At5g45590 – (thale cress) hypothetical protein, Arabidopsis thaliana

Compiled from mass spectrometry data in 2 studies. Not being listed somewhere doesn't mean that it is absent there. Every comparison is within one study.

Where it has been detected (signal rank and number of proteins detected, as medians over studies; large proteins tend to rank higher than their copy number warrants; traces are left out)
mature pollen  #2400 of 3700 (1 study)

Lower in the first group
carbon starvation vs control with carbon [Arabidopsis thaliana Col-0 plants]: 1.5-fold (n=4)
nitrogen starvation vs control with nitrogen, in atg7 knockout [Arabidopsis thaliana plants]: 2.2-fold (n=4)